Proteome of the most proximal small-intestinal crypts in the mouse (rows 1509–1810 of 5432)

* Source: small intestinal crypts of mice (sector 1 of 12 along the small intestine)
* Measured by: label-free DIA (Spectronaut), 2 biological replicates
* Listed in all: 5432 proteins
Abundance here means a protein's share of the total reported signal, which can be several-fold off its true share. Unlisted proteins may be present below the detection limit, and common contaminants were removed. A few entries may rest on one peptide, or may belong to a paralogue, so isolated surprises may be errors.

| rank | symbol | protein | abundance (ppm) | detected in |
| --- | --- | --- | --- | --- |
| 1509 | Prkg2 | cGMP-dependent protein kinase 2 | 85 | 2/2 |
| 1510 | Ahcyl2 | Putative adenosylhomocysteinase 3 | 85 | 2/2 |
| 1511 | Strap | Serine-threonine kinase receptor-associated protein | 85 | 2/2 |
| 1512 | Grb2 | Growth factor receptor-bound protein 2 | 85 | 2/2 |
| 1513 | Sh3bgrl | Adapter Sh3bgrl | 85 | 2/2 |
| 1514 | Tial1 | Nucleolysin TIAR | 85 | 2/2 |
| 1515 | Kpna2 | Importin subunit alpha-1 | 85 | 2/2 |
| 1516 | Uso1 | General vesicular transport factor p115 | 85 | 2/2 |
| 1517 | Atl2 | Atlastin-2 | 85 | 2/2 |
| 1518 | Mrpl58 | Large ribosomal subunit protein mL62 | 84 | 2/2 |
| 1519 | Glyr1 | Cytokine-like nuclear factor N-PAC | 84 | 2/2 |
| 1520 | Oxa1l | Mitochondrial inner membrane protein OXA1L | 84 | 2/2 |
| 1521 | Ddc | Aromatic-L-amino-acid decarboxylase | 84 | 2/2 |
| 1522 | Rbm10 | RNA-binding protein 10 | 83 | 2/2 |
| 1523 | Pitpna | Phosphatidylinositol transfer protein alpha isoform | 83 | 2/2 |
| 1524 | Rpa3 | Replication protein A 14 kDa subunit | 83 | 2/2 |
| 1525 | Vwa8 | von Willebrand factor A domain-containing protein 8 | 83 | 2/2 |
| 1526 | Src | Proto-oncogene tyrosine-protein kinase Src | 83 | 2/2 |
| 1527 | Enpep | Glutamyl aminopeptidase | 83 | 2/2 |
| 1528 | Crkl | Crk-like protein | 83 | 2/2 |
| 1529 | Vps29 | Vacuolar protein sorting-associated protein 29 | 83 | 2/2 |
| 1530 | Mapkapk5 | MAP kinase-activated protein kinase 5 | 83 | 2/2 |
| 1531 | Eea1 | Early endosome antigen 1 | 83 | 2/2 |
| 1532 | Mtap | S-methyl-5'-thioadenosine phosphorylase | 83 | 2/2 |
| 1533 | Myo7a | Unconventional myosin-VIIa | 83 | 2/2 |
| 1534 | Tpd52 | Tumor protein D52 | 83 | 2/2 |
| 1535 | Bri3bp | BRI3-binding protein | 83 | 2/2 |
| 1536 | Atp8b1 | Phospholipid-transporting ATPase IC | 83 | 2/2 |
| 1537 | Snrpc | U1 small nuclear ribonucleoprotein C | 83 | 2/2 |
| 1538 | Prmt2 | Protein arginine N-methyltransferase 2 | 82 | 2/2 |
| 1539 | Cope | Coatomer subunit epsilon | 82 | 2/2 |
| 1540 | Pih1d1 | PIH1 domain-containing protein 1 | 82 | 2/2 |
| 1541 | Luc7l2 | Putative RNA-binding protein Luc7-like 2 | 82 | 2/2 |
| 1542 | Stat1 | Signal transducer and activator of transcription 1 | 82 | 2/2 |
| 1543 | Usp7 | Ubiquitin carboxyl-terminal hydrolase 7 | 82 | 2/2 |
| 1544 | Eif3h | Eukaryotic translation initiation factor 3 subunit H | 82 | 2/2 |
| 1545 | Srp9 | Signal recognition particle 9 kDa protein | 82 | 2/2 |
| 1546 | Dglucy | D-glutamate cyclase, mitochondrial | 82 | 2/2 |
| 1547 | Mtdh | Protein LYRIC | 82 | 2/2 |
| 1548 | Tbl2 | Transducin beta-like protein 2 | 82 | 2/2 |
| 1549 | Cpne3 | Copine-3 | 82 | 2/2 |
| 1550 | M6pr | Cation-dependent mannose-6-phosphate receptor | 82 | 2/2 |
| 1551 | Slc39a7 | Zinc transporter SLC39A7 | 82 | 2/2 |
| 1552 | Acat2 | Acetyl-CoA acetyltransferase, cytosolic | 81 | 2/2 |
| 1553 | Coq4 | Ubiquinone biosynthesis protein COQ4 homolog, mitochondrial | 81 | 2/2 |
| 1554 | Clca2 | Calcium-activated chloride channel regulator 2 | 81 | 2/2 |
| 1555 | Ptprz1 | Receptor-type tyrosine-protein phosphatase zeta | 81 | 2/2 |
| 1556 | Timm8a1 | Mitochondrial import inner membrane translocase subunit Tim8 A | 81 | 2/2 |
| 1557 | Mrps15 | Small ribosomal subunit protein uS15m | 81 | 2/2 |
| 1558 | Atxn7l3b | Ataxin-7-like protein 3B | 81 | 2/2 |
| 1559 | Mrpl16 | Large ribosomal subunit protein uL16m | 81 | 2/2 |
| 1560 | Tjp3 | Tight junction protein ZO-3 | 81 | 2/2 |
| 1561 | Alad | Delta-aminolevulinic acid dehydratase | 81 | 2/2 |
| 1562 | Shroom3 | Protein Shroom3 | 81 | 2/2 |
| 1563 | Smdt1 | Essential MCU regulator, mitochondrial | 81 | 2/2 |
| 1564 | H2-T3 | H-2 class I histocompatibility antigen, TLA(B) alpha chain | 80 | 2/2 |
| 1565 | Atp6v0d1 | V-type proton ATPase subunit d 1 | 80 | 2/2 |
| 1566 | Fkbp3 | Peptidyl-prolyl cis-trans isomerase FKBP3 | 80 | 2/2 |
| 1567 | Pdlim5 | PDZ and LIM domain protein 5 | 80 | 2/2 |
| 1568 | Larp4 | La-related protein 4 | 80 | 2/2 |
| 1569 | Nutf2 | Nuclear transport factor 2 | 80 | 2/2 |
| 1570 | Pdhx | Pyruvate dehydrogenase protein X component, mitochondrial | 80 | 2/2 |
| 1571 | Aldh16a1 | Aldehyde dehydrogenase family 16 member A1 | 80 | 2/2 |
| 1572 | Mid2 | Probable E3 ubiquitin-protein ligase MID2 | 80 | 1/2 |
| 1573 | Irf2bp2 | Interferon regulatory factor 2-binding protein 2 | 80 | 2/2 |
| 1574 | Mrto4 | mRNA turnover protein 4 homolog | 80 | 2/2 |
| 1575 | Fmc1 | Protein FMC1 homolog | 80 | 2/2 |
| 1576 | Ndufa2 | NADH dehydrogenase [ubiquinone] 1 alpha subcomplex subunit 2 | 80 | 2/2 |
| 1577 | H2-T23 | H-2 class I histocompatibility antigen, D-37 alpha chain | 80 | 2/2 |
| 1578 | Qsox1 | Sulfhydryl oxidase 1 | 80 | 2/2 |
| 1579 | Fkbp8 | Peptidyl-prolyl cis-trans isomerase FKBP8 | 80 | 2/2 |
| 1580 | Dync1li1 | Cytoplasmic dynein 1 light intermediate chain 1 | 80 | 2/2 |
| 1581 | Itga3 | Integrin alpha-3 | 79 | 2/2 |
| 1582 | Gipc2 | PDZ domain-containing protein GIPC2 | 79 | 2/2 |
| 1583 | Tcerg1 | Transcription elongation regulator 1 | 79 | 2/2 |
| 1584 | Adam10 | Disintegrin and metalloproteinase domain-containing protein 10 | 79 | 2/2 |
| 1585 | Ddx6 | Probable ATP-dependent RNA helicase DDX6 | 79 | 2/2 |
| 1586 | Hmgn5 | High mobility group nucleosome-binding domain-containing protein 5 | 79 | 2/2 |
| 1587 | FAM120A | Constitutive coactivator of PPAR-gamma-like protein 1 | 79 | 2/2 |
| 1588 | Prpsap1 | Phosphoribosyl pyrophosphate synthase-associated protein 1 | 79 | 2/2 |
| 1589 | Coq7 | NADPH-dependent 3-demethoxyubiquinone 3-hydroxylase, mitochondrial | 79 | 2/2 |
| 1590 | Mapk1ip1l | MAPK-interacting and spindle-stabilizing protein-like | 79 | 2/2 |
| 1591 | Ctnnbl1 | Beta-catenin-like protein 1 | 79 | 2/2 |
| 1592 | Tjp1 | Tight junction protein 1 | 79 | 2/2 |
| 1593 | Sf3b6 | Splicing factor 3B subunit 6 | 79 | 2/2 |
| 1594 | Eif3l | Eukaryotic translation initiation factor 3 subunit L | 79 | 2/2 |
| 1595 | Acad11 | Acyl-CoA dehydrogenase family member 11 | 79 | 2/2 |
| 1596 | Lcorl | Ligand-dependent nuclear receptor corepressor-like protein | 78 | 2/2 |
| 1597 | Dnm1l | Dynamin-1-like protein | 78 | 2/2 |
| 1598 | Acot4 | Peroxisomal succinyl-coenzyme A thioesterase | 78 | 2/2 |
| 1599 | Dhcr7 | 7-dehydrocholesterol reductase | 78 | 2/2 |
| 1600 | Mogat2 | 2-acylglycerol O-acyltransferase 2 | 78 | 2/2 |
| 1601 | Vasp | Vasodilator-stimulated phosphoprotein | 78 | 2/2 |
| 1602 | Clybl | Citramalyl-CoA lyase, mitochondrial | 78 | 2/2 |
| 1603 | Kpna3 | Importin subunit alpha-4 | 78 | 2/2 |
| 1604 | Smarcc1 | SWI/SNF complex subunit SMARCC1 | 78 | 2/2 |
| 1605 | Prpf40a | Pre-mRNA-processing factor 40 homolog A | 78 | 2/2 |
| 1606 | Rdh11 | Retinol dehydrogenase 11 | 78 | 2/2 |
| 1607 | Ndufa11 | NADH dehydrogenase [ubiquinone] 1 alpha subcomplex subunit 11 | 78 | 2/2 |
| 1608 | Gorasp2 | Golgi reassembly-stacking protein 2 | 78 | 2/2 |
| 1609 | Nat10 | RNA cytidine acetyltransferase | 78 | 2/2 |
| 1610 | Dbnl | Drebrin-like protein | 78 | 2/2 |
| 1611 | Arpp19 | cAMP-regulated phosphoprotein 19 | 78 | 2/2 |
| 1612 | Yars1 | Tyrosine--tRNA ligase, cytoplasmic | 78 | 2/2 |
| 1613 | Tars2 | Threonine--tRNA ligase, mitochondrial | 78 | 2/2 |
| 1614 | Csde1 | Cold shock domain-containing protein E1 | 78 | 2/2 |
| 1615 | Mdp1 | Magnesium-dependent phosphatase 1 | 78 | 2/2 |
| 1616 | Erg28 | Ergosterol biosynthetic protein 28 homolog | 77 | 2/2 |
| 1617 | Apob | Apolipoprotein B-100 | 77 | 2/2 |
| 1618 | Htra2 | Serine protease HTRA2, mitochondrial | 77 | 2/2 |
| 1619 | Ndufs7 | NADH dehydrogenase [ubiquinone] iron-sulfur protein 7, mitochondrial | 77 | 2/2 |
| 1620 | Myo18a | Unconventional myosin-XVIIIa | 77 | 2/2 |
| 1621 | Slc25a45 | Solute carrier family 25 member 45 | 76 | 2/2 |
| 1622 | Comt | Catechol O-methyltransferase | 76 | 2/2 |
| 1623 | Tmem11 | Transmembrane protein 11, mitochondrial | 76 | 2/2 |
| 1624 | Nup155 | Nuclear pore complex protein Nup155 | 76 | 2/2 |
| 1625 | Rhog | Rho-related GTP-binding protein RhoG | 76 | 2/2 |
| 1626 | Ctsh | Pro-cathepsin H | 76 | 2/2 |
| 1627 | Nipsnap3b | Protein NipSnap homolog 3B | 76 | 2/2 |
| 1628 | Itpr3 | Inositol 1,4,5-trisphosphate-gated calcium channel ITPR3 | 76 | 2/2 |
| 1629 | Timm23 | Mitochondrial import inner membrane translocase subunit Tim23 | 76 | 2/2 |
| 1630 | Psmd9 | 26S proteasome non-ATPase regulatory subunit 9 | 76 | 2/2 |
| 1631 | Agpat1 | 1-acyl-sn-glycerol-3-phosphate acyltransferase alpha | 76 | 2/2 |
| 1632 | Yme1l1 | ATP-dependent zinc metalloprotease YME1L1 | 76 | 2/2 |
| 1633 | Hao2 | 2-Hydroxyacid oxidase 2 | 76 | 2/2 |
| 1634 | Tbrg4 | FAST kinase domain-containing protein 4 | 76 | 2/2 |
| 1635 | Aqp1 | Aquaporin-1 | 76 | 2/2 |
| 1636 | Creb1 | Cyclic AMP-responsive element-binding protein 1 | 76 | 2/2 |
| 1637 | Gphn | Gephyrin | 75 | 2/2 |
| 1638 | Syne2 | Nesprin-2 | 75 | 2/2 |
| 1639 | Fen1 | Flap endonuclease 1 | 75 | 2/2 |
| 1640 | Thoc2 | THO complex subunit 2 | 75 | 2/2 |
| 1641 | Chtop | Chromatin target of PRMT1 protein | 75 | 2/2 |
| 1642 | Asah1 | Acid ceramidase | 75 | 2/2 |
| 1643 | Tpm1 | Tropomyosin alpha-1 chain | 75 | 2/2 |
| 1644 | Tmx1 | Thioredoxin-related transmembrane protein 1 | 75 | 2/2 |
| 1645 | Fxr2 | RNA-binding protein FXR2 | 75 | 2/2 |
| 1646 | Nme3 | Nucleoside diphosphate kinase 3 | 75 | 2/2 |
| 1647 | Prkaca | cAMP-dependent protein kinase catalytic subunit alpha | 75 | 2/2 |
| 1648 | Dcakd | Dephospho-CoA kinase domain-containing protein | 75 | 2/2 |
| 1649 | Pdk1 | [Pyruvate dehydrogenase (acetyl-transferring)] kinase isozyme 1, mitochondrial | 75 | 2/2 |
| 1650 | Mrpl27 | Large ribosomal subunit protein bL27m | 75 | 2/2 |
| 1651 | Nme1 | Nucleoside diphosphate kinase A | 75 | 2/2 |
| 1652 | Crot | Peroxisomal carnitine O-octanoyltransferase | 75 | 2/2 |
| 1653 | Rpia | Ribose-5-phosphate isomerase | 75 | 2/2 |
| 1654 | Clpx | ATP-dependent clpX-like chaperone, mitochondrial | 75 | 2/2 |
| 1655 | Myg1 | MYG1 exonuclease | 75 | 2/2 |
| 1656 | Safb | Scaffold attachment factor B1 | 75 | 2/2 |
| 1657 | Prodh | Proline dehydrogenase 1, mitochondrial | 74 | 2/2 |
| 1658 | Cuta | Protein CutA | 74 | 2/2 |
| 1659 | Nipsnap2 | Protein NipSnap homolog 2 | 74 | 2/2 |
| 1660 | Gatad2a | Transcriptional repressor p66 alpha | 74 | 2/2 |
| 1661 | Apoe | Apolipoprotein E | 74 | 2/2 |
| 1662 | Ephx1 | Epoxide hydrolase 1 | 74 | 2/2 |
| 1663 | Rfc5 | Replication factor C subunit 5 | 74 | 2/2 |
| 1664 | Atxn2l | Ataxin-2-like protein | 74 | 2/2 |
| 1665 | Tmprss4 | Transmembrane protease serine 4 | 74 | 2/2 |
| 1666 | Sec11c | Signal peptidase complex catalytic subunit SEC11C | 74 | 2/2 |
| 1667 | Smarcb1 | SWI/SNF-related matrix-associated actin-dependent regulator of chromatin subfamily B member 1 | 74 | 2/2 |
| 1668 | Poldip3 | Polymerase delta-interacting protein 3 | 74 | 2/2 |
| 1669 | Tcof1 | Treacle protein | 74 | 2/2 |
| 1670 | Igkv5-48 | Immunoglobulin kappa variable 5-48 | 74 | 2/2 |
| 1671 | Engase | Cytosolic endo-beta-N-acetylglucosaminidase | 74 | 2/2 |
| 1672 | Vamp3 | Vesicle-associated membrane protein 3 | 74 | 2/2 |
| 1673 | Cyth2 | Cytohesin-2 | 73 | 2/2 |
| 1674 | Cnih4 | Protein cornichon homolog 4 | 73 | 2/2 |
| 1675 | Tcea1 | Transcription elongation factor A protein 1 | 73 | 2/2 |
| 1676 | Ctss | Cathepsin S | 73 | 2/2 |
| 1677 | Ifi27l2b | Interferon alpha-inducible protein 27-like protein 2B | 73 | 2/2 |
| 1678 | Emc8 | ER membrane protein complex subunit 8 | 73 | 2/2 |
| 1679 | Slc25a13 | Electrogenic aspartate/glutamate antiporter SLC25A13, mitochondrial | 73 | 2/2 |
| 1680 | Tln1 | Talin-1 | 73 | 2/2 |
| 1681 | Sec13 | Protein SEC13 homolog | 73 | 2/2 |
| 1682 | Apoa1 | Apolipoprotein A-I | 73 | 2/2 |
| 1683 | Nfs1 | Cysteine desulfurase | 72 | 2/2 |
| 1684 | Mrps26 | Small ribosomal subunit protein mS26 | 72 | 2/2 |
| 1685 | Snx12 | Sorting nexin-12 | 72 | 2/2 |
| 1686 | Fam162a | Protein FAM162A | 72 | 2/2 |
| 1687 | Abhd14b | Putative protein-lysine deacylase ABHD14B | 72 | 2/2 |
| 1688 | Dpm3 | Dolichol-phosphate mannosyltransferase subunit 3 | 72 | 2/2 |
| 1689 | Mprip | Myosin phosphatase Rho-interacting protein | 72 | 2/2 |
| 1690 | Cstb | Cystatin-B | 72 | 2/2 |
| 1691 | Rpl29 | Large ribosomal subunit protein eL29 | 72 | 2/2 |
| 1692 | Cog1 | Conserved oligomeric Golgi complex subunit 1 | 72 | 2/2 |
| 1693 | Fam3d | Protein FAM3D | 72 | 2/2 |
| 1694 | Rbmxl1 | RNA binding motif protein, X-linked-like-1 | 72 | 2/2 |
| 1695 | Nudt21 | Cleavage and polyadenylation specificity factor subunit 5 | 72 | 2/2 |
| 1696 | Gmppa | Mannose-1-phosphate guanylyltransferase regulatory subunit alpha | 72 | 2/2 |
| 1697 | Slc27a2 | Long-chain fatty acid transport protein 2 | 72 | 2/2 |
| 1698 | Pafah1b2 | Platelet-activating factor acetylhydrolase IB subunit alpha2 | 72 | 2/2 |
| 1699 | Ddx3y | ATP-dependent RNA helicase DDX3Y | 72 | 2/2 |
| 1700 | Uchl5 | Ubiquitin carboxyl-terminal hydrolase isozyme L5 | 71 | 2/2 |
| 1701 | Vps4b | Vacuolar protein sorting-associated protein 4B | 71 | 2/2 |
| 1702 | Chmp2a | Charged multivesicular body protein 2a | 71 | 2/2 |
| 1703 | Spryd4 | SPRY domain-containing protein 4 | 71 | 2/2 |
| 1704 | Psme2 | Proteasome activator complex subunit 2 | 71 | 2/2 |
| 1705 | Ace2 | Angiotensin-converting enzyme 2 | 71 | 2/2 |
| 1706 | Pycr1 | Pyrroline-5-carboxylate reductase 1, mitochondrial | 71 | 2/2 |
| 1707 | Sec63 | Translocation protein SEC63 homolog | 71 | 2/2 |
| 1708 | Anks4b | Ankyrin repeat and SAM domain-containing protein 4B | 71 | 2/2 |
| 1709 | Wdr43 | WD repeat-containing protein 43 | 71 | 2/2 |
| 1710 | Igf2bp2 | Insulin-like growth factor 2 mRNA-binding protein 2 | 71 | 2/2 |
| 1711 | Tsn | Translin | 71 | 2/2 |
| 1712 | Csnk2b | Casein kinase II subunit beta | 71 | 2/2 |
| 1713 | Ap1g2 | AP-1 complex subunit gamma-like 2 | 71 | 2/2 |
| 1714 | Metap1 | Methionine aminopeptidase 1 | 71 | 2/2 |
| 1715 | Rad23a | UV excision repair protein RAD23 homolog A | 71 | 2/2 |
| 1716 | Camk2b | Calcium/calmodulin-dependent protein kinase type II subunit beta | 71 | 2/2 |
| 1717 | Pde12 | 2',5'-phosphodiesterase 12 | 71 | 2/2 |
| 1718 | Drg2 | Developmentally-regulated GTP-binding protein 2 | 71 | 2/2 |
| 1719 | Mpc2 | Mitochondrial pyruvate carrier 2 | 71 | 2/2 |
| 1720 | Sdhd | Succinate dehydrogenase [ubiquinone] cytochrome b small subunit, mitochondrial | 70 | 2/2 |
| 1721 | Picalm | Phosphatidylinositol-binding clathrin assembly protein | 70 | 2/2 |
| 1722 | Trmt112 | Multifunctional methyltransferase subunit TRM112-like protein | 70 | 2/2 |
| 1723 | Stx7 | Syntaxin-7 | 70 | 2/2 |
| 1724 | Pgp | Glycerol-3-phosphate phosphatase | 70 | 2/2 |
| 1725 | Abi1 | Abl interactor 1 | 70 | 2/2 |
| 1726 | Lamtor5 | Ragulator complex protein LAMTOR5 | 70 | 2/2 |
| 1727 | Znf207 | BUB3-interacting and GLEBS motif-containing protein ZNF207 | 70 | 2/2 |
| 1728 | Atp5mj | ATP synthase F(0) complex subunit j, mitochondrial | 70 | 2/2 |
| 1729 | Mtpn | Myotrophin | 70 | 2/2 |
| 1730 | Clpb | Mitochondrial disaggregase | 70 | 2/2 |
| 1731 | Eif4g2 | Eukaryotic translation initiation factor 4 gamma 2 | 70 | 2/2 |
| 1732 | Ddx46 | Probable ATP-dependent RNA helicase DDX46 | 70 | 2/2 |
| 1733 | Pon2 | Serum paraoxonase/arylesterase 2 | 70 | 2/2 |
| 1734 | Comtd1 | Catechol O-methyltransferase domain-containing protein 1 | 70 | 2/2 |
| 1735 | Selenok | Selenoprotein K | 70 | 2/2 |
| 1736 | Usp9x | Ubiquitin carboxyl-terminal hydrolase 9X | 70 | 2/2 |
| 1737 | Mcm5 | DNA replication licensing factor MCM5 | 70 | 2/2 |
| 1738 | Pls3 | Plastin-3 | 70 | 2/2 |
| 1739 | Plbd1 | Phospholipase B-like 1 | 69 | 2/2 |
| 1740 | Gstk1 | Glutathione S-transferase kappa 1 | 69 | 2/2 |
| 1741 | Armc10 | Armadillo repeat-containing protein 10 | 69 | 2/2 |
| 1742 | Mtco1 | Cytochrome c oxidase subunit 1 | 69 | 2/2 |
| 1743 | Bak1 | Bcl-2 homologous antagonist/killer | 69 | 2/2 |
| 1744 | Spint1 | Kunitz-type protease inhibitor 1 | 69 | 2/2 |
| 1745 | Aars1 | Alanine--tRNA ligase, cytoplasmic | 69 | 2/2 |
| 1746 | Derl1 | Derlin-1 | 69 | 2/2 |
| 1747 | Blvra | Biliverdin reductase A | 69 | 2/2 |
| 1748 | Stoml2 | Stomatin-like protein 2, mitochondrial | 69 | 2/2 |
| 1749 | Ube2e1 | Ubiquitin-conjugating enzyme E2 E1 | 69 | 2/2 |
| 1750 | Acy1 | Aminoacylase-1 | 69 | 2/2 |
| 1751 | Mrpl53 | Large ribosomal subunit protein mL53 | 69 | 2/2 |
| 1752 | Ier3ip1 | Immediate early response 3-interacting protein 1 | 69 | 2/2 |
| 1753 | Mrpl2 | Large ribosomal subunit protein uL2m | 69 | 2/2 |
| 1754 | Dap3 | Small ribosomal subunit protein mS29 | 69 | 2/2 |
| 1755 | Ap1s1 | AP-1 complex subunit sigma-1A | 69 | 2/2 |
| 1756 | Xrn2 | 5'-3' exoribonuclease 2 | 69 | 2/2 |
| 1757 | Tmem126a | Transmembrane protein 126A | 69 | 2/2 |
| 1758 | Gcsh | Glycine cleavage system H protein, mitochondrial | 69 | 2/2 |
| 1759 | Arpc1a | Actin-related protein 2/3 complex subunit 1A | 69 | 2/2 |
| 1760 | Fermt1 | Fermitin family homolog 1 | 69 | 2/2 |
| 1761 | Tbc1d15 | TBC1 domain family member 15 | 68 | 2/2 |
| 1762 | Pspc1 | Paraspeckle component 1 | 68 | 2/2 |
| 1763 | Slc25a22 | Mitochondrial glutamate carrier 1 | 68 | 2/2 |
| 1764 | Gne | Bifunctional UDP-N-acetylglucosamine 2-epimerase/N-acetylmannosamine kinase | 68 | 2/2 |
| 1765 | Blvrb | Flavin reductase (NADPH) | 68 | 2/2 |
| 1766 | Edc4 | Enhancer of mRNA-decapping protein 4 | 68 | 2/2 |
| 1767 | Abcb1a | ATP-dependent translocase ABCB1 | 68 | 2/2 |
| 1768 | Gltp | Glycolipid transfer protein | 68 | 2/2 |
| 1769 | Agmat | Guanidino acid hydrolase, mitochondrial | 68 | 2/2 |
| 1770 | Sf3a2 | Splicing factor 3A subunit 2 | 68 | 2/2 |
| 1771 | Clca4a | Calcium-activated chloride channel regulator 4A | 68 | 2/2 |
| 1772 | Mia3 | Transport and Golgi organization protein 1 homolog | 68 | 2/2 |
| 1773 | Sdhc | Succinate dehydrogenase cytochrome b560 subunit, mitochondrial | 68 | 2/2 |
| 1774 | Aup1 | Lipid droplet-regulating VLDL assembly factor AUP1 | 68 | 2/2 |
| 1775 | Selenof | Selenoprotein F | 68 | 2/2 |
| 1776 | Exosc6 | Exosome complex component MTR3 | 68 | 2/2 |
| 1777 | Ubqln1 | Ubiquilin-1 | 68 | 2/2 |
| 1778 | Ugp2 | UTP--glucose-1-phosphate uridylyltransferase | 68 | 2/2 |
| 1779 | Kctd12 | BTB/POZ domain-containing protein KCTD12 | 68 | 2/2 |
| 1780 | Soat1 | Sterol O-acyltransferase 1 | 68 | 2/2 |
| 1781 | Map2k2 | Dual specificity mitogen-activated protein kinase kinase 2 | 68 | 2/2 |
| 1782 | Fahd1 | Oxaloacetate tautomerase FAHD1, mitochondrial | 68 | 2/2 |
| 1783 | Srp14 | Signal recognition particle 14 kDa protein | 67 | 2/2 |
| 1784 | Tpd52l2 | Tumor protein D54 | 67 | 2/2 |
| 1785 | Fech | Ferrochelatase, mitochondrial | 67 | 2/2 |
| 1786 | Ptgr3 | Prostaglandin reductase-3 | 67 | 2/2 |
| 1787 | Dnm3 | Dynamin-3 | 67 | 2/2 |
| 1788 | Pdzd11 | PDZ domain-containing protein 11 | 67 | 2/2 |
| 1789 | Esrp1 | Epithelial splicing regulatory protein 1 | 67 | 2/2 |
| 1790 | Mrpl41 | Large ribosomal subunit protein mL41 | 67 | 2/2 |
| 1791 | Micos13 | MICOS complex subunit MIC13 | 67 | 2/2 |
| 1792 | Tmem70 | Transmembrane protein 70, mitochondrial | 67 | 2/2 |
| 1793 | Wrnip1 | ATPase WRNIP1 | 67 | 2/2 |
| 1794 | Bcl2l14 | Apoptosis facilitator Bcl-2-like protein 14 | 67 | 2/2 |
| 1795 | Mbnl2 | Muscleblind-like protein 2 | 67 | 2/2 |
| 1796 | Ccdc47 | PAT complex subunit CCDC47 | 67 | 2/2 |
| 1797 | Cxadr | Coxsackievirus and adenovirus receptor homolog | 67 | 2/2 |
| 1798 | Vwa5a | von Willebrand factor A domain-containing protein 5A | 67 | 2/2 |
| 1799 | Rab35 | Ras-related protein Rab-35 | 67 | 2/2 |
| 1800 | Tmed5 | Transmembrane emp24 domain-containing protein 5 | 67 | 2/2 |
| 1801 | Pcid2 | PCI domain-containing protein 2 | 66 | 2/2 |
| 1802 | Mlkl | Mixed lineage kinase domain-like protein | 66 | 2/2 |
| 1803 | Usp39 | Ubiquitin carboxyl-terminal hydrolase 39 | 66 | 2/2 |
| 1804 | Mta3 | Metastasis-associated protein MTA3 | 66 | 2/2 |
| 1805 | Eif3j1 | Eukaryotic translation initiation factor 3 subunit J-A | 66 | 2/2 |
| 1806 | Cyp4f3 | Cytochrome P450 4F3 | 66 | 2/2 |
| 1807 | Eif3j2 | Eukaryotic translation initiation factor 3 subunit J-B | 66 | 1/2 |
| 1808 | Uap1 | UDP-N-acetylhexosamine pyrophosphorylase | 66 | 2/2 |
| 1809 | Tmco3 | Transmembrane and coiled-coil domain-containing protein 3 | 66 | 2/2 |
| 1810 | Cast | Calpastatin | 66 | 2/2 |